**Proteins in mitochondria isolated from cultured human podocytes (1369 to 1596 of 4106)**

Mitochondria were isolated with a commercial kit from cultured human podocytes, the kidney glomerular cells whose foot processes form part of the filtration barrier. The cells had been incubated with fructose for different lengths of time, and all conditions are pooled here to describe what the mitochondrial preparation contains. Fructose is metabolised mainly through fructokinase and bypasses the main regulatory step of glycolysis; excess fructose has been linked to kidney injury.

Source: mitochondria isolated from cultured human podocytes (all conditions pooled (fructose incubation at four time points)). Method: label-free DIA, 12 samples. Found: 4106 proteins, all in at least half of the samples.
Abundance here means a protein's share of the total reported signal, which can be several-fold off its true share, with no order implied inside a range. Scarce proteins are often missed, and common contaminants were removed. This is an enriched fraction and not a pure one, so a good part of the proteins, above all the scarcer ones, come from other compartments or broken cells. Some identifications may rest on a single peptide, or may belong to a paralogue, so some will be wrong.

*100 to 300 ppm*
gene name,name,known location
ACTN4,Alpha-actinin-4,nucleus and cytoplasm
ADD1,Alpha-adducin,cytoplasm and cytoskeleton
ATP13A1,Endoplasmic reticulum transmembrane helix translocase,endoplasmic reticulum
BUB3,Mitotic checkpoint protein BUB3,nucleus and chromosome
CANT1,Soluble calcium-activated nucleotidase 1,endoplasmic reticulum and Golgi
CNPY2,Protein canopy homolog 2,endoplasmic reticulum
COA1,Cytochrome c oxidase assembly factor 1 homolog,mitochondrion
COA6,Cytochrome c oxidase assembly factor 6 homolog,mitochondrion
COQ8A,"Atypical kinase COQ8A, mitochondrial",mitochondrion
CPM,Carboxypeptidase M,cell membrane
DDX18,ATP-dependent RNA helicase DDX18,nucleus and nucleolus
DNAJC3,DnaJ homolog subfamily C member 3,endoplasmic reticulum
EFR3A,Protein EFR3 homolog A,cell membrane and cytoplasm
EHHADH,Peroxisomal bifunctional enzyme,peroxisome
EMC4,ER membrane protein complex subunit 4,endoplasmic reticulum
FEN1,Flap endonuclease 1,nucleus and nucleolus
FSTL1,Follistatin-related protein 1,secreted
GLT8D1,Glycosyltransferase 8 domain-containing protein 1,membrane
GNAI3,Guanine nucleotide-binding protein G(i) subunit alpha-3,cytoplasm and cell membrane
HNRNPR,Heterogeneous nuclear ribonucleoprotein R,nucleus and microsome
HSPG2,Basement membrane-specific heparan sulfate proteoglycan core protein,secreted and extracellular space
METTL17,"Ribosome assembly protein METTL17, mitochondrial",mitochondrion
MGST2,Microsomal glutathione S-transferase 2,endoplasmic reticulum and microsome membrane
MMP24OS,Protein MMP24OS,
MOXD1,DBH-like monooxygenase protein 1,endoplasmic reticulum
NLN,"Neurolysin, mitochondrial",mitochondrion and cytoplasm
NSDHL,"Sterol-4-alpha-carboxylate 3-dehydrogenase, decarboxylating",endoplasmic reticulum and lipid droplet
PGS1,"CDP-diacylglycerol--glycerol-3-phosphate 3-phosphatidyltransferase, mitochondrial",mitochondrion
PIGT,GPI-anchor transamidase component PIGT,endoplasmic reticulum
POLG2,DNA polymerase subunit gamma-2,mitochondrion
PTTG1IP,Pituitary tumor-transforming gene 1 protein-interacting protein,membrane and cytoplasm
QKI,KH domain-containing RNA-binding protein QKI,nucleus and cytoplasm
RAB22A,Ras-related protein Rab-22A,endosome membrane and cell membrane
RBM39,RNA-binding protein 39,nucleus
RPL32,Large ribosomal subunit protein eL32,cytoplasm
RTCB,RNA-splicing ligase RtcB homolog,nucleus and cytoplasm
SAFB,Scaffold attachment factor B1,nucleus
SLC25A15,Mitochondrial ornithine transporter 1,mitochondrion
SLC25A46,Mitochondrial outer membrane protein SLC25A46,mitochondrion
SMIM8,Small integral membrane protein 8,membrane
SNW1,SNW domain-containing protein 1,nucleus
TAP2,Antigen peptide transporter 2,endoplasmic reticulum
THEM4,Acyl-coenzyme A thioesterase THEM4,cell membrane and cell projection
TRIAP1,TP53-regulated inhibitor of apoptosis 1,mitochondrion
TXNRD2,"Thioredoxin reductase 2, mitochondrial",mitochondrion
U2AF1,Splicing factor U2AF 35 kDa subunit,nucleus
UBXN4,UBX domain-containing protein 4,endoplasmic reticulum and nucleus
VAMP7,Vesicle-associated membrane protein 7,cytoplasmic vesicle and secretory vesicle membrane

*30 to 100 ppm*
gene name,description,known location
ABCC4,ATP-binding cassette sub-family C member 4,basolateral cell membrane and apical cell membrane
ACOX1,Peroxisomal acyl-coenzyme A oxidase 1,peroxisome
ACTL6A,Actin-like protein 6A,nucleus
AGPAT5,1-acyl-sn-glycerol-3-phosphate acyltransferase epsilon,endoplasmic reticulum and nucleus
ALDH3B1,Aldehyde dehydrogenase family 3 member B1,cell membrane
API5,Apoptosis inhibitor 5,nucleus and cytoplasm
ARF5,ADP-ribosylation factor 5,Golgi and cytoplasm
ARG2,"Arginase-2, mitochondrial",mitochondrion
ARGLU1,Arginine and glutamate-rich protein 1,nucleus and chromosome
ARL2,ADP-ribosylation factor-like protein 2,mitochondrion and cytoplasm
AUH,"Methylglutaconyl-CoA hydratase, mitochondrial",mitochondrion
AURKAIP1,Small ribosomal subunit protein mS38,mitochondrion and nucleus
BPHL,Serine hydrolase BPHL,mitochondrion
BTN2A1,Butyrophilin subfamily 2 member A1,membrane
CADM4,Cell adhesion molecule 4,membrane
CAVIN3,Caveolae-associated protein 3,cytoplasm and membrane
CD40,Tumor necrosis factor receptor superfamily member 5,cell membrane and secreted
CD55,Complement decay-accelerating factor,cell membrane and secreted
CD58,Lymphocyte function-associated antigen 3,cell membrane
CDK5RAP1,Mitochondrial tRNA methylthiotransferase CDK5RAP1,mitochondrion
CDKAL1,Threonylcarbamoyladenosine tRNA methylthiotransferase,endoplasmic reticulum
CHMP6,Charged multivesicular body protein 6,endomembrane system and endosome membrane
CHST14,Carbohydrate sulfotransferase 14,Golgi
CLPTM1,Putative lipid scramblase CLPTM1,membrane
CNN2,Calponin-2,
COL1A1,Collagen alpha-1(I) chain,secreted and extracellular space
COL5A2,Collagen alpha-2(V) chain,secreted and extracellular space
COQ6,"Ubiquinone biosynthesis monooxygenase COQ6, mitochondrial",mitochondrion and Golgi
COX8A,"Cytochrome c oxidase subunit 8A, mitochondrial",mitochondrion
CPSF6,Cleavage and polyadenylation specificity factor subunit 6,nucleus and nucleoplasm
CRIP2,Cysteine-rich protein 2,
CTSZ,Cathepsin Z,lysosome
CYP51A1,Lanosterol 14-alpha demethylase,endoplasmic reticulum and microsome membrane
DAG1,Dystroglycan 1,secreted and extracellular space
DARS1,"Aspartate--tRNA ligase, cytoplasmic",cytoplasm and cytosol
DCAKD,Dephospho-CoA kinase domain-containing protein,
DCBLD2,"Discoidin, CUB and LCCL domain-containing protein 2",membrane
DDB2,DNA damage-binding protein 2,nucleus and chromosome
DDX1,ATP-dependent RNA helicase DDX1,nucleus and cytoplasm
DDX50,ATP-dependent RNA helicase DDX50,nucleus and nucleolus
DECR2,"Peroxisomal 2,4-dienoyl-CoA reductase [(3E)-enoyl-CoA-producing]",peroxisome
DEGS1,Sphingolipid delta(4)-desaturase DES1,mitochondrion and endoplasmic reticulum
DERL1,Derlin-1,endoplasmic reticulum
DHRS1,Dehydrogenase/reductase SDR family member 1,endoplasmic reticulum
DHTKD1,2-oxoadipate dehydrogenase complex component E1,mitochondrion
DNAJC10,DnaJ homolog subfamily C member 10,endoplasmic reticulum
DNAJC30,"DnaJ homolog subfamily C member 30, mitochondrial",mitochondrion
EBP,"3-beta-hydroxysteroid-Delta(8),Delta(7)-isomerase",endoplasmic reticulum and nucleus
EIF6,Eukaryotic translation initiation factor 6,cytoplasm and nucleus
ETFDH,"Electron transfer flavoprotein-ubiquinone oxidoreductase, mitochondrial",mitochondrion
EXOC7,Exocyst complex component 7,cytoplasm and cytosol
EXOSC7,Exosome complex component RRP42,nucleus and nucleolus
FDFT1,Squalene synthase,endoplasmic reticulum
FDX2,"Ferredoxin-2, mitochondrial",mitochondrion
FGF2,Fibroblast growth factor 2,secreted and nucleus
FIP1L1,Pre-mRNA 3'-end-processing factor FIP1,nucleus
FIS1,Mitochondrial fission 1 protein,mitochondrion and peroxisome
FNDC3B,Fibronectin type III domain-containing protein 3B,membrane
FUT8,"Alpha-(1,6)-fucosyltransferase",Golgi
G3BP1,Ras GTPase-activating protein-binding protein 1,cytoplasm and cytosol
GDF15,Growth/differentiation factor 15,secreted
GLIPR1,Glioma pathogenesis-related protein 1,membrane
GOLGA4,Golgin subfamily A member 4,cytoplasm and Golgi
GOLIM4,Golgi integral membrane protein 4,Golgi and endosome membrane
GOLM2,Protein GOLM2,membrane
GUK1,Guanylate kinase,photoreceptor inner segment and cytoplasm
H1-0,Histone H1.0,nucleus and chromosome
HEBP1,Heme-binding protein 1,cytoplasm
HMGB1,High mobility group protein B1,nucleus and chromosome
HNRNPH3,Heterogeneous nuclear ribonucleoprotein H3,nucleus
ITPR3,"Inositol 1,4,5-trisphosphate-gated calcium channel ITPR3",endoplasmic reticulum and cytoplasmic vesicle
JUN,Transcription factor Jun,nucleus
KALRN,Kalirin,cytoplasm and cytoskeleton
KANK2,KN motif and ankyrin repeat domain-containing protein 2,cytoplasm and mitochondrion
KIAA2013,Uncharacterized protein KIAA2013,membrane
KIF11,Kinesin-like protein KIF11,cytoplasm and cytoskeleton
KIRREL1,Kin of IRRE-like protein 1,cell membrane
LSM3,U6 snRNA-associated Sm-like protein LSm3,nucleus
LSS,Lanosterol synthase,endoplasmic reticulum
MMAA,"Methylmalonic aciduria type A protein, mitochondrial",mitochondrion and cytoplasm
MRM1,"rRNA methyltransferase 1, mitochondrial",mitochondrion
MSRB2,"Methionine-R-sulfoxide reductase B2, mitochondrial",mitochondrion
MT-ATP8,ATP synthase F(0) complex subunit 8,mitochondrion
MTARC2,Mitochondrial amidoxime reducing component 2,mitochondrion and peroxisome
MYO18A,Unconventional myosin-XVIIIa,Golgi and cytoplasm
MYO1D,Unconventional myosin-Id,cytoplasm and perikaryon
NARS2,Asparaginyl-tRNA synthetase,mitochondrion
NAT14,Probable N-acetyltransferase 14,membrane
NCBP2AS2,Protein NCBP2AS2,
NDUFAF1,"Complex I intermediate-associated protein 30, mitochondrial",mitochondrion
NDUFAF5,"Arginine-hydroxylase NDUFAF5, mitochondrial",mitochondrion
NOA1,Nitric oxide-associated protein 1,mitochondrion
NSUN4,5-cytosine rRNA methyltransferase NSUN4,mitochondrion
NT5C3A,Cytosolic 5'-nucleotidase 3A,cytoplasm and endoplasmic reticulum
NUDT8,Mitochondrial coenzyme A diphosphatase NUDT8,mitochondrion
NUDT9,"ADP-ribose pyrophosphatase, mitochondrial",mitochondrion
NUP88,Nuclear pore complex protein Nup88,nucleus and nuclear pore complex
OCC1,Overexpressed in colon carcinoma 1 protein,
P3H2,Prolyl 3-hydroxylase 2,endoplasmic reticulum and sarcoplasmic reticulum
PABPC1/PABPC1L,Polyadenylate-binding protein 1,cytoplasm and stress granule
PACSIN3,Protein kinase C and casein kinase substrate in neurons protein 3,cytoplasm and cell membrane
PBXIP1,Pre-B-cell leukemia transcription factor-interacting protein 1,cytoplasm and cytoskeleton
PCBP2,Poly(rC)-binding protein 2,nucleus and cytoplasm
PET117,"Protein PET117 homolog, mitochondrial",mitochondrion
PHF5A,PHD finger-like domain-containing protein 5A,nucleus
PIGK,GPI-anchor transamidase,endoplasmic reticulum
PKP4,Plakophilin-4,cell junction and desmosome
PLD1,Phospholipase D1,cytoplasm and perinuclear region
POFUT1,GDP-fucose protein O-fucosyltransferase 1,endoplasmic reticulum
PRDX2,Peroxiredoxin-2,cytoplasm
PRKAR2A,cAMP-dependent protein kinase type II-alpha regulatory subunit,cytoplasm and cell membrane
PRPF6,Pre-mRNA-processing factor 6,nucleus and nucleoplasm
PTCD1,"Pentatricopeptide repeat-containing protein 1, mitochondrial",mitochondrion
PTPRF/PTPRD,Receptor-type tyrosine-protein phosphatase F,membrane
PUF60,Poly(U)-binding-splicing factor PUF60,nucleus
PWWP4,Putative PWWP domain-containing DNA repair factor 4,
RAB12,Ras-related protein Rab-12,recycling endosome membrane and lysosome
RAB5B,Ras-related protein Rab-5B,cell membrane and early endosome membrane
RBFA,"Putative ribosome-binding factor A, mitochondrial",mitochondrion
RBM25,RNA-binding protein 25,nucleus and cytoplasm
RECQL,ATP-dependent DNA helicase Q1,nucleus
REEP6,Receptor expression-enhancing protein 6,endoplasmic reticulum and cytoplasmic vesicle
RFLNA,Refilin-A,cytoplasm and cytoskeleton
RPL39/RPL39P5,Large ribosomal subunit protein eL39,cytoplasm
RPS24,Small ribosomal subunit protein eS24,cytoplasm and nucleus
RPUSD4,"Pseudouridylate synthase RPUSD4, mitochondrial",mitochondrion and nucleus
RRAS2,Ras-related protein R-Ras2,cell membrane and Golgi
SACM1L,Phosphatidylinositol-3-phosphatase SAC1,endoplasmic reticulum and Golgi
SAR1B,Small COPII coat GTPase SAR1B,endoplasmic reticulum and Golgi
SCAMP1,Secretory carrier-associated membrane protein 1,Golgi and recycling endosome membrane
SCFD2,Sec1 family domain-containing protein 2,
SDR39U1,Epimerase family protein SDR39U1,
SF3A1,Splicing factor 3A subunit 1,nucleus
SF3A3,Splicing factor 3A subunit 3,nucleus
SF3B1,Splicing factor 3B subunit 1,nucleus
SFT2D2,Vesicle transport protein SFT2B,membrane
SFXN5,Sideroflexin-5,mitochondrion
SIPA1,Signal-induced proliferation-associated protein 1,nucleus and cytoplasm
SLC25A16,Solute carrier family 25 member 16,mitochondrion
SLC27A4,Long-chain fatty acid transport protein 4,endoplasmic reticulum
SLC39A10,Zinc transporter ZIP10,cell membrane and apical cell membrane
SLC44A1,Choline transporter-like protein 1,cell membrane and mitochondrion
SMCHD1,Structural maintenance of chromosomes flexible hinge domain-containing protein 1,chromosome
SMDT1,"Essential MCU regulator, mitochondrial",mitochondrion
SMIM12,Small integral membrane protein 12,membrane
SMU1,WD40 repeat-containing protein SMU1,cytoplasm and nucleus
SNRNP70,U1 small nuclear ribonucleoprotein 70 kDa,nucleus and nucleoplasm
SNX6,Sorting nexin-6,early endosome and early endosome membrane
SON,Protein SON,nucleus
SPATA20,Spermatogenesis-associated protein 20,secreted
SPG7,Mitochondrial inner membrane m-AAA protease component paraplegin,mitochondrion
SRP14,Signal recognition particle 14 kDa protein,cytoplasm
SRP54,Signal recognition particle subunit SRP54,nucleus and cytoplasm
SRPRA,Signal recognition particle receptor subunit alpha,endoplasmic reticulum
STARD3NL,STARD3 N-terminal-like protein,late endosome membrane
STIM1,Stromal interaction molecule 1,cell membrane and endoplasmic reticulum
STX17,Syntaxin-17,endoplasmic reticulum and smooth endoplasmic reticulum membrane
STX2,Syntaxin-2,membrane
STX4,Syntaxin-4,cell membrane and cell projection
STX5,Syntaxin-5,endoplasmic reticulum and Golgi
TCERG1,Transcription elongation regulator 1,nucleus
TCOF1,Treacle protein,nucleus and nucleolus
THBS1/THBS2,Thrombospondin-1,secreted and cell surface
THRAP3,Thyroid hormone receptor-associated protein 3,nucleus and nucleoplasm
TINAGL1,Tubulointerstitial nephritis antigen-like,secreted
TKT,Transketolase,
TMEM223,Transmembrane protein 223,mitochondrion
TMEM245,Transmembrane protein 245,membrane
TMEM63B,Mechanosensitive cation channel TMEM63B,cell membrane and endoplasmic reticulum
TPD52,Tumor protein D52,
TPST2,Protein-tyrosine sulfotransferase 2,Golgi
TPX2,Targeting protein for Xklp2,nucleus and cytoplasm
UBIAD1,UbiA prenyltransferase domain-containing protein 1,endoplasmic reticulum and Golgi
USE1,Vesicle transport protein USE1,endoplasmic reticulum
VMA12,Vacuolar ATPase assembly protein VMA12,cytoplasmic vesicle and copi-coated vesicle membrane
VRK1,Serine/threonine-protein kinase VRK1,nucleus and cytoplasm
WDR1,WD repeat-containing protein 1,cytoplasm and cytoskeleton
YBEY,Endoribonuclease YbeY,nucleus
ZDHHC5,Palmitoyltransferase ZDHHC5,cell membrane and synapse
ZFYVE27,Protrudin,recycling endosome membrane and endoplasmic reticulum